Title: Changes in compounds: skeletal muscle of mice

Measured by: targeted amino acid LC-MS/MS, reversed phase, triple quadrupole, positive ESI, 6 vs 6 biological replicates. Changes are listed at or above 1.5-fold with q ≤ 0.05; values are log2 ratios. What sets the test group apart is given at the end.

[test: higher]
molecule	log2 ratio	replicates agreeing
Glutamic acid	+2.4	6/6
2-Aminoadipic acid	+2.0	6/6
Phosphoethanolamine	+1.8	6/6
Ornithine	+1.6	6/6
3-Methylhistidine	+1.3	5/5
Asparagine	+1.2	6/6
Serine	+1.1	6/6
Lysine	+1.1	6/6
Glutamine	+1.0	6/6
Glycine	+1.0	6/6
Threonine	+0.9	6/6
Tryptophan	+0.9	6/6
Isoleucine	+0.9	6/6
Arginine	+0.9	6/6
Leucine	+0.8	6/6
2-Aminobutyric acid	+0.8	6/6
Cystine	+0.8	6/6
Tyrosine	+0.7	6/6
Phenylalanine	+0.6	6/6
Methionine	+0.6	6/6

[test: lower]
compound	log2 ratio	replicates agreeing
Anserine	-2.2	6/6
Carnosine	-1.5	6/6

What differed: muscle insulin receptor and IGF-1 receptor double knockout vs control. Mice with Cre-lox deletion of both the insulin receptor and the IGF-1 receptor in skeletal muscle (MIGIRKO) were compared with controls. These mice lose much of their muscle mass and show enhanced proteasomal and autophagic protein breakdown. Free amino acids in muscle were measured by targeted mass spectrometry per milligram of tissue.

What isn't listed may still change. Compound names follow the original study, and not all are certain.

Most free amino acids rise, including 3-methylhistidine, which is released when myofibrillar proteins are degraded. This fits the increased protein breakdown in these muscles. The histidine dipeptides anserine and carnosine fall, and because the muscles are atrophic, per-milligram amounts may also reflect changes in tissue composition.